== HSA32 (Protein HEAT-STRESS-ASSOCIATED 32), Arabidopsis thaliana [Q8GWL1] ==

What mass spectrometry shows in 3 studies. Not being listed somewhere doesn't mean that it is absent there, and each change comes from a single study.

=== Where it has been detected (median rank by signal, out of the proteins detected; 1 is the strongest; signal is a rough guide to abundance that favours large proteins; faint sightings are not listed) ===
* seed: rank 1200 of 4400 (2 studies, 660 to 1800)

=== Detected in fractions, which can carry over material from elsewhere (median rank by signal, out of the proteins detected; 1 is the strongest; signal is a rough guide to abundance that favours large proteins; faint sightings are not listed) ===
* seed, polysomes: rank 920 of 5300 (1 study)
* seed, monosomes: rank 1500 of 6300 (1 study)

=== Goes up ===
* seeds of Arabidopsis thaliana accession Cvi-0 | imbibed (48 h) vs after-ripened seeds, monosomal fraction | 4.2x (n=3)